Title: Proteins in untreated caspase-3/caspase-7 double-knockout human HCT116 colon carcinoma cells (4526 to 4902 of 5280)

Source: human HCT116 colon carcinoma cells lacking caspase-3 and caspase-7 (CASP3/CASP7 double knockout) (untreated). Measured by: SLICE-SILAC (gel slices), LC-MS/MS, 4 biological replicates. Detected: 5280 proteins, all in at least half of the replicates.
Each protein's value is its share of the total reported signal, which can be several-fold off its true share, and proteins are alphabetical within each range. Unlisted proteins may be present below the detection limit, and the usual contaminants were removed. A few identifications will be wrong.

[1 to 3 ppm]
Gene	Name
ABI2	Abl interactor 2
AFAP1	Actin filament-associated protein 1
AGFG2	Arf-GAP domain and FG repeat-containing protein 2
AGO1	Protein argonaute-1
AGTRAP	Type-1 angiotensin II receptor-associated protein
AHCYL2	Adenosylhomocysteinase 3
AJUBA	LIM domain-containing protein ajuba
ALKBH1	Nucleic acid dioxygenase ALKBH1
ALKBH4	Alpha-ketoglutarate-dependent dioxygenase alkB homolog 4
AMFR	E3 ubiquitin-protein ligase AMFR
AMN1	Protein AMN1 homolog
ANAPC4	Anaphase-promoting complex subunit 4
ANKRD39	Ankyrin repeat domain-containing protein 39
ANKRD46	Ankyrin repeat domain-containing protein 46
ANKRD54	Ankyrin repeat domain-containing protein 54
ARL15	ADP-ribosylation factor-like protein 15
ARPP19	cAMP-regulated phosphoprotein 19
ATP13A1	Endoplasmic reticulum transmembrane helix translocase
ATP6V0A1	V-type proton ATPase 116 kDa subunit a 1
AVEN	Cell death regulator Aven
AZGP1	Zinc-alpha-2-glycoprotein
B3GAT3	Galactosylgalactosylxylosylprotein 3-beta-glucuronosyltransferase 3
B4GALT1	Beta-1,4-galactosyltransferase 1
BAK1	Bcl-2 homologous antagonist/killer
BCKDHB	2-oxoisovalerate dehydrogenase subunit beta, mitochondrial
BLOC1S3	Biogenesis of lysosome-related organelles complex 1 subunit 3
BLOC1S4	Biogenesis of lysosome-related organelles complex 1 subunit 4
BORCS5	BLOC-1-related complex subunit 5
BPHL	Serine hydrolase BPHL
BRAP	BRCA1-associated protein
BRMS1	Breast cancer metastasis-suppressor 1
C11orf54	Ester hydrolase C11orf54
C19orf25	UPF0449 protein C19orf25
C1orf198	Uncharacterized protein C1orf198
C1orf50	Uncharacterized protein C1orf50
C2orf69	Mitochondrial protein C2orf69
C3orf38	Uncharacterized protein C3orf38
CAAP1	Caspase activity and apoptosis inhibitor 1
CACTIN	Splicing factor Cactin
CAMK4	Calcium/calmodulin-dependent protein kinase type IV
CAMSAP1	Calmodulin-regulated spectrin-associated protein 1
CARMIL2	Capping protein, Arp2/3 and myosin-I linker protein 2
CARNMT1	Carnosine N-methyltransferase
CASC3	Protein CASC3
CBX4	E3 SUMO-protein ligase CBX4
CBX6	Chromobox protein homolog 6
CCDC32	Coiled-coil domain-containing protein 32
CCDC85C	Coiled-coil domain-containing protein 85C
CCDC9	Coiled-coil domain-containing protein 9
CCDC97	Coiled-coil domain-containing protein 97
CCNT2	Cyclin-T2
CDC26	Anaphase-promoting complex subunit CDC26
CDC45	Cell division control protein 45 homolog
CDCA2	Cell division cycle-associated protein 2
CDH3	Cadherin-3
CDK5RAP1	Mitochondrial tRNA methylthiotransferase CDK5RAP1
CENPB	Major centromere autoantigen B
CEP170B	Centrosomal protein of 170 kDa protein B
CEP78	Centrosomal protein of 78 kDa
CEP85	Centrosomal protein of 85 kDa
CEP97	Centrosomal protein of 97 kDa
CHD8	Chromodomain-helicase-DNA-binding protein 8
CHD9	Chromodomain-helicase-DNA-binding protein 9
CHKA	Choline kinase alpha
CISD3	CDGSH iron-sulfur domain-containing protein 3, mitochondrial
CLDND1	Claudin domain-containing protein 1
CLIC3	Chloride intracellular channel protein 3
CMIP	C-Maf-inducing protein
CMTM4	CKLF-like MARVEL transmembrane domain-containing protein 4
CNOT6	CCR4-NOT transcription complex subunit 6
COA4	Cytochrome c oxidase assembly factor 4 homolog, mitochondrial
COL12A1	Collagen alpha-1(XII) chain
COL18A1	Collagen alpha-1(XVIII) chain
COMMD6	COMM domain-containing protein 6
CPSF4	Cleavage and polyadenylation specificity factor subunit 4
CRACD	Capping protein-inhibiting regulator of actin dynamics
CRYL1	Lambda-crystallin homolog
CRYM	Ketimine reductase mu-crystallin
CUEDC2	CUE domain-containing protein 2
CWC25	Pre-mRNA-splicing factor CWC25 homolog
CYTH2/CYTH1/CYTH3	Cytohesin-2
DCP1B	mRNA-decapping enzyme 1B
DDX11/DDX11L8/DDX12P	ATP-dependent DNA helicase DDX11
DDX59	Probable ATP-dependent RNA helicase DDX59
DFFB	DNA fragmentation factor subunit beta
DGUOK	Deoxyguanosine kinase, mitochondrial
DHRS3	Short-chain dehydrogenase/reductase 3
DHX34	Probable ATP-dependent RNA helicase DHX34
DIAPH3	Protein diaphanous homolog 3
DLGAP4	Disks large-associated protein 4
DNAJC15	DnaJ homolog subfamily C member 15
DNLZ	DNL-type zinc finger protein
DPP8	Dipeptidyl peptidase 8
DTX3L	E3 ubiquitin-protein ligase DTX3L
DUSP9	Dual specificity protein phosphatase 9
ECE1	Endothelin-converting enzyme 1
EGFL7	Epidermal growth factor-like protein 7
EI24	Etoposide-induced protein 2.4 homolog
ELOA	Elongin-A
ELP4	Elongator complex protein 4
ELP6	Elongator complex protein 6
EMC10	ER membrane protein complex subunit 10
EMSY	BRCA2-interacting transcriptional repressor EMSY
EP300	Histone acetyltransferase p300
EPB41L5	Band 4.1-like protein 5
ERAP1	Endoplasmic reticulum aminopeptidase 1
ERCC6	DNA excision repair protein ERCC-6
ERICH5	Glutamate-rich protein 5
ERLEC1	Endoplasmic reticulum lectin 1
ESS2	Splicing factor ESS-2 homolog
EXOC6	Exocyst complex component 6
FAM32A	Protein FAM32A
FAM76B	Protein FAM76B
FAM83D	Protein FAM83D
FAM83F	Protein FAM83F
FARP1	FERM, ARHGEF and pleckstrin domain-containing protein 1
FBXO11	F-box only protein 11
FBXO21	F-box only protein 21
FNBP1	Formin-binding protein 1
FPGS	Folylpolyglutamate synthase, mitochondrial
FRAS1	Extracellular matrix organizing protein FRAS1
FSD1	Fibronectin type III and SPRY domain-containing protein 1
FUCA2	Plasma alpha-L-fucosidase
FYTTD1	UAP56-interacting factor
GALNS	N-acetylgalactosamine-6-sulfatase
GALNT3	Polypeptide N-acetylgalactosaminyltransferase 3
GCA	Grancalcin
GDAP2	Ganglioside-induced differentiation-associated protein 2
GEMIN7	Gem-associated protein 7
GFER	FAD-linked sulfhydryl oxidase ALR
GIT2	ARF GTPase-activating protein GIT2
GLB1L2	Beta-galactosidase-1-like protein 2
GMNN	Geminin
GNG5	Guanine nucleotide-binding protein G(I)/G(S)/G(O) subunit gamma-5
GOLPH3L	Golgi phosphoprotein 3-like
GPC1	Glypican-1
GPN3	GPN-loop GTPase 3
GSDME	Gasdermin-E
GSTCD	Glutathione S-transferase C-terminal domain-containing protein
GTF2A1	Transcription initiation factor IIA subunit 1
GTF2H3	General transcription factor IIH subunit 3
GTPBP6	Putative GTP-binding protein 6
H2BC12L/H2BC12	Histone H2B type F-S
HAX1	HCLS1-associated protein X-1
HEATR5A	HEAT repeat-containing protein 5A
HECTD4	Probable E3 ubiquitin-protein ligase HECTD4
HERC1	Probable E3 ubiquitin-protein ligase HERC1
HMGA2	High mobility group protein HMGI-C
HMMR	Hyaluronan mediated motility receptor
HOMER3	Homer protein homolog 3
HOXB7/HOXC5/HOXB6/…	Homeobox protein Hox-B7
HSCB	Iron-sulfur cluster co-chaperone protein HscB
IAH1	Isoamyl acetate-hydrolyzing esterase 1 homolog
IKBKB	Inhibitor of nuclear factor kappa-B kinase subunit beta
INIP	SOSS complex subunit C
IPO13	Importin-13
IQGAP3	Ras GTPase-activating-like protein IQGAP3
ISCA1	Iron-sulfur cluster assembly 1 homolog, mitochondrial
KDELR2	ER lumen protein-retaining receptor 2
KIAA0319L	Dyslexia-associated protein KIAA0319-like protein
KIF20B	Kinesin-like protein KIF20B
KIFAP3	Kinesin-associated protein 3
KLHL7	Kelch-like protein 7
LNPK	Endoplasmic reticulum junction formation protein lunapark
LRCH1	Leucine-rich repeat and calponin homology domain-containing protein 1
LRRC15	Leucine-rich repeat-containing protein 15
MAD2L1BP	MAD2L1-binding protein
MAFF	Transcription factor MafF
MAFG	Transcription factor MafG
MAN2B1	Lysosomal alpha-mannosidase
MAP4K2	Mitogen-activated protein kinase kinase kinase kinase 2
MAP4K5	Mitogen-activated protein kinase kinase kinase kinase 5
MAP7D1	MAP7 domain-containing protein 1
MAPT	Microtubule-associated protein tau
MBLAC2	Acyl-coenzyme A thioesterase MBLAC2
MBP	Myelin basic protein
MDM4	Protein Mdm4
MED10	Mediator of RNA polymerase II transcription subunit 10
MED11	Mediator of RNA polymerase II transcription subunit 11
MED18	Mediator of RNA polymerase II transcription subunit 18
MED22	Mediator of RNA polymerase II transcription subunit 22
MED25	Mediator of RNA polymerase II transcription subunit 25
MED29	Mediator of RNA polymerase II transcription subunit 29
MEF2D	Myocyte-specific enhancer factor 2D
MET	Hepatocyte growth factor receptor
METTL26	Methyltransferase-like 26
MEX3D	RNA-binding protein MEX3D
MGA	MAX gene-associated protein
MGMT	Methylated-DNA--protein-cysteine methyltransferase
MICAL1	[F-actin]-monooxygenase MICAL1
MICALL1	MICAL-like protein 1
MICU2	Calcium uptake protein 2, mitochondrial
MIDEAS	Mitotic deacetylase-associated SANT domain protein
MINK1	Misshapen-like kinase 1
MLYCD	Malonyl-CoA decarboxylase, mitochondrial
MND1	Meiotic nuclear division protein 1 homolog
MOB2	MOB kinase activator 2
MOSPD2	Motile sperm domain-containing protein 2
MPC1	Mitochondrial pyruvate carrier 1
MPC2	Mitochondrial pyruvate carrier 2
MRPL33	Large ribosomal subunit protein bL33m
MRPS18C	Small ribosomal subunit protein bS18m
MRS2	Magnesium transporter MRS2 homolog, mitochondrial
MTCL2	Microtubule cross-linking factor 2
MTFP1	Mitochondrial fission process protein 1
MXRA7	HBV PreS1-transactivated protein 1
MYCBP2	E3 ubiquitin-protein ligase MYCBP2
MYH1/MYH2/MYH4	Myosin-1
NABP1/NABP2	SOSS complex subunit B2
NANP	N-acylneuraminate-9-phosphatase
NAT1	Arylamine N-acetyltransferase 1
NAXD	ATP-dependent (S)-NAD(P)H-hydrate dehydratase
NBAS	NBAS subunit of NRZ tethering complex
NCAM1	Neural cell adhesion molecule 1
NCBP2AS2	Protein NCBP2AS2
NCOA2	Nuclear receptor coactivator 2
NDUFAB1	Acyl carrier protein, mitochondrial
NDUFAF6	NADH dehydrogenase (ubiquinone) complex I, assembly factor 6
NDUFAF7	Protein arginine methyltransferase NDUFAF7, mitochondrial
NDUFB1	NADH dehydrogenase [ubiquinone] 1 beta subcomplex subunit 1
NEIL2	Endonuclease 8-like 2
NEK7	Serine/threonine-protein kinase Nek7
NFATC2IP	NFATC2-interacting protein
NFKBIB	NF-kappa-B inhibitor beta
NFXL1	NF-X1-type zinc finger protein NFXL1
NFYC	Nuclear transcription factor Y subunit gamma
NIBAN1	Protein Niban 1
NKIRAS2	NF-kappa-B inhibitor-interacting Ras-like protein 2
NME6	Nucleoside diphosphate kinase 6
NMT2	Glycylpeptide N-tetradecanoyltransferase 2
NOP10	H/ACA ribonucleoprotein complex subunit 3
NRDE2	Nuclear exosome regulator NRDE2
NSMCE1	Non-structural maintenance of chromosomes element 1 homolog
NTAN1	Protein N-terminal asparagine amidohydrolase
NUDT16	U8 snoRNA-decapping enzyme
NUMB	Protein numb homolog
NXT1/NXT2	NTF2-related export protein 1
OIP5	Protein Mis18-beta
OPTN	Optineurin
P3H3	Prolyl 3-hydroxylase 3
PARG	Poly(ADP-ribose) glycohydrolase
PASK	PAS domain-containing serine/threonine-protein kinase
PEX3	Peroxisomal biogenesis factor 3
PHF8	Histone lysine demethylase PHF8
PHKA1	Phosphorylase b kinase regulatory subunit alpha, skeletal muscle isoform
PHLDA1	Pleckstrin homology-like domain family A member 1
PHLDB1	Pleckstrin homology-like domain family B member 1
PLCD3	1-phosphatidylinositol 4,5-bisphosphate phosphodiesterase delta-3
PLEKHA5	Pleckstrin homology domain-containing family A member 5
PLEKHO2	Pleckstrin homology domain-containing family O member 2
POFUT2	GDP-fucose protein O-fucosyltransferase 2
POLR2I	DNA-directed RNA polymerase II subunit RPB9
POLR2K	DNA-directed RNA polymerases I, II, and III subunit RPABC4
POP5	Ribonuclease P/MRP protein subunit POP5
PPDPF	Pancreatic progenitor cell differentiation and proliferation factor
PPM1D	Protein phosphatase 1D
PPP2R5A	Serine/threonine-protein phosphatase 2A 56 kDa regulatory subunit alpha isoform
PPP6R2	Serine/threonine-protein phosphatase 6 regulatory subunit 2
PRAG1	Inactive tyrosine-protein kinase PRAG1
PRKAR2B	cAMP-dependent protein kinase type II-beta regulatory subunit
PRKCA	Protein kinase C alpha type
PTPRA	Receptor-type tyrosine-protein phosphatase alpha
PTRH1	Peptidyl-tRNA hydrolase
PUSL1	tRNA pseudouridine synthase-like 1
RAB12	Ras-related protein Rab-12
RAB33B/RAB33A	Ras-related protein Rab-33B
RANBP6	Ran-binding protein 6
RASA1	Ras GTPase-activating protein 1
RAVER2	Ribonucleoprotein PTB-binding 2
RBBP9	Serine hydrolase RBBP9
RBSN	Rabenosyn-5
RCOR2	REST corepressor 2
RECQL5	ATP-dependent DNA helicase Q5
REEP4	Receptor expression-enhancing protein 4
RFK	Riboflavin kinase
RGL3	Ral guanine nucleotide dissociation stimulator-like 3
RMND5A	E3 ubiquitin-protein transferase RMND5A
RNF7	RING-box protein 2
RPAP2	Putative RNA polymerase II subunit B1 CTD phosphatase RPAP2
RPE/RPEL1	Ribulose-phosphate 3-epimerase
RPP14	Ribonuclease P protein subunit p14
RPS29	Small ribosomal subunit protein uS14
RPS6KB2	Ribosomal protein S6 kinase beta-2
RRN3	RNA polymerase I-specific transcription initiation factor RRN3
RWDD1	RWD domain-containing protein 1
RWDD4	RWD domain-containing protein 4
SAC3D1	SAC3 domain-containing protein 1
SASS6	Spindle assembly abnormal protein 6 homolog
SBF1	Myotubularin-related protein 5
SCOC	Short coiled-coil protein
SDF2	Stromal cell-derived factor 2
SEC61G	Protein transport protein Sec61 subunit gamma
SETD2	Histone-lysine N-methyltransferase SETD2
SETDB1	Histone-lysine N-methyltransferase SETDB1
SFT2D3	Vesicle transport protein SFT2C
SH3BP4	SH3 domain-binding protein 4
SHQ1	Protein SHQ1 homolog
SIPA1	Signal-induced proliferation-associated protein 1
SIRT3	NAD-dependent protein deacetylase sirtuin-3, mitochondrial
SLC39A11	Zinc transporter ZIP11
SLC7A6OS	Probable RNA polymerase II nuclear localization protein SLC7A6OS
SLMAP	Sarcolemmal membrane-associated protein
SMARCD1	SWI/SNF-related matrix-associated actin-dependent regulator of chromatin subfamily D member 1
SMARCD3	SWI/SNF-related matrix-associated actin-dependent regulator of chromatin subfamily D member 3
SMG7	Nonsense-mediated mRNA decay factor SMG7
SNRNP27	U4/U6.U5 small nuclear ribonucleoprotein 27 kDa protein
SOCS6	Suppressor of cytokine signaling 6
SOS1	Son of sevenless homolog 1
SPAG1	Sperm-associated antigen 1
SPAST	Spastin
SPG7	Mitochondrial inner membrane m-AAA protease component paraplegin
SQLE	Squalene monooxygenase
SSNA1	Microtubule nucleation factor SSNA1
STAU2	Double-stranded RNA-binding protein Staufen homolog 2
STIM2	Stromal interaction molecule 2
STK11IP	Serine/threonine-protein kinase 11-interacting protein
STK38L	Serine/threonine-protein kinase 38-like
STX2	Syntaxin-2
SUDS3	Sin3 histone deacetylase corepressor complex component SDS3
SYNGR1	Synaptogyrin-1
TAB2	TGF-beta-activated kinase 1 and MAP3K7-binding protein 2
TAF4	Transcription initiation factor TFIID subunit 4
TAF5	Transcription initiation factor TFIID subunit 5
TAF5L	TAF5-like RNA polymerase II p300/CBP-associated factor-associated factor 65 kDa subunit 5L
TANK	TRAF family member-associated NF-kappa-B activator
TARS2	Threonine--tRNA ligase, mitochondrial
TASOR2	Protein TASOR 2
TBC1D2	TBC1 domain family member 2A
TBC1D23	TBC1 domain family member 23
TDP1	Tyrosyl-DNA phosphodiesterase 1
TEAD4/TEAD3/TEAD2	Transcriptional enhancer factor TEF-3
TEFM	Transcription elongation factor, mitochondrial
TENT4B	Terminal nucleotidyltransferase 4B
TGOLN2	Trans-Golgi network integral membrane protein 2
TIMM22	Mitochondrial import inner membrane translocase subunit Tim22
TIMM29	Mitochondrial import inner membrane translocase subunit Tim29
TJAP1	Tight junction-associated protein 1
TLK1/TLK2	Serine/threonine-protein kinase tousled-like 1
TLK2/TLK1	Serine/threonine-protein kinase tousled-like 2
TMA7/TMA7B	Translation machinery-associated protein 7
TMEM147	BOS complex subunit TMEM147
TMEM205	Transmembrane protein 205
TMEM38B	Trimeric intracellular cation channel type B
TNRC6B	Trinucleotide repeat-containing gene 6B protein
TPRG1L	Tumor protein p63-regulated gene 1-like protein
TRAPPC12	Trafficking protein particle complex subunit 12
TRAPPC2B/TRAPPC2	Trafficking protein particle complex subunit 2B
TRIM24	Transcription intermediary factor 1-alpha
TSC22D2	TSC22 domain family protein 2
TSEN15	tRNA-splicing endonuclease subunit Sen15
TSR2	Pre-rRNA-processing protein TSR2 homolog
TTF1	Transcription termination factor 1
TWNK	Twinkle mtDNA helicase
TYW3	tRNA wybutosine-synthesizing protein 3 homolog
UBASH3B	Ubiquitin-associated and SH3 domain-containing protein B
UBL7	Ubiquitin-like protein 7
UQCC4	Ubiquinol-cytochrome c reductase complex assembly factor 4
UQCR10	Cytochrome b-c1 complex subunit 9
URGCP	Up-regulator of cell proliferation
VARS2	Valine--tRNA ligase, mitochondrial
VKORC1L1	Vitamin K epoxide reductase complex subunit 1-like protein 1
WBP4	WW domain-binding protein 4
WDFY3	WD repeat and FYVE domain-containing protein 3
WDR37	WD repeat-containing protein 37
WIPF2	WAS/WASL-interacting protein family member 2
XRCC3	DNA repair protein XRCC3
ZBTB11	Zinc finger and BTB domain-containing protein 11
ZC3H7A	Zinc finger CCCH domain-containing protein 7A
ZC3H8	Zinc finger CCCH domain-containing protein 8
ZFYVE19	Abscission/NoCut checkpoint regulator
ZGPAT	Zinc finger CCCH-type with G patch domain-containing protein
ZMIZ1	Zinc finger MIZ domain-containing protein 1
ZNF320/ZNF525/ZNF888/…	Zinc finger protein 320
ZNF579	Zinc finger protein 579
ZNF598	E3 ubiquitin-protein ligase ZNF598
ZNF740	Zinc finger protein 740
ZNHIT3	Zinc finger HIT domain-containing protein 3